== Leucylglutamine ==

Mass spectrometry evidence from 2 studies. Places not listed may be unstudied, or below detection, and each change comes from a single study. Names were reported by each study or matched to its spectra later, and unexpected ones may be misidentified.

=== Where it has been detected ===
cecal contents (Mus musculus)  1 study
cecal contents (Mus musculus with Clostridioides difficile)  1 study
feces (Mus musculus)  1 study